## Small molecules in serum of healthy human adults (targeted LC-MS/MS, positive ion mode)

Blood was drawn from healthy adults who served as controls in a study comparing acute hepatitis and chronic hepatitis B. Small molecules were extracted by acetonitrile protein precipitation and measured with a targeted triple-quadrupole LC-MS/MS panel in positive ionization mode. Although the samples are described as serum, the blood was collected in EDTA tubes.

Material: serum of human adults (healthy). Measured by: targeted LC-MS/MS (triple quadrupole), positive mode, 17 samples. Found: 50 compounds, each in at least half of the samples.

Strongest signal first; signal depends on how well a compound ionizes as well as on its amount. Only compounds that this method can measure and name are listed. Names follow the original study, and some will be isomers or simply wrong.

rank	molecule
1	Phenylalanine
2	Isoleucine or Leucine or trans-4-Hydroxyproline
3	Proline
4	Tryptophan
5	Valine
6	Guanidoacetic acid
7	CAR 2:0
8	Betaine
9	Pyroglutamic acid
10	Carnitine
11	Pipecolic acid
12	Creatine
13	Trimethylamine N-oxide
14	Hypoxanthine
15	Creatinine
16	CAR 6:0
17	CAR 16:0
18	Glutamic acid
19	Hippuric acid
20	Methionine
21	Histidine
22	Glutamine
23	Lysine
24	Alanine
25	Choline
26	Indole-3-acetic acid
27	Homoserine
28	Indole-3-propionic acid
29	Threonine
30	Sarcosine
31	beta-Sitosterol
32	Spermidine
33	Inosine
34	Kynurenine
35	Ornithine
36	Citrulline
37	Arginine
38	Phosphoenolpyruvic acid
39	Stearic acid
40	Cysteic acid
41	Uracil
42	Cytosine
43	Histamine
44	Acetylcholine
45	Putrescine
46	AMP
47	Glycodeoxycholic acid
48	Aminoadipic acid
49	Normetanephrine
50	Homocysteine

The panel is led by amino acids, with phenylalanine, the combined leucine/isoleucine/hydroxyproline signal, proline, tryptophan and valine highest, followed by guanidinoacetate, acetylcarnitine, betaine, pyroglutamic acid and carnitine. Microbiota-related metabolites such as trimethylamine N-oxide, hippuric acid, indole-3-acetic acid and indole-3-propionic acid are also detected. Signal in a targeted assay depends on each compound's ionization efficiency, so ranks between different compounds are only a rough guide to relative amounts.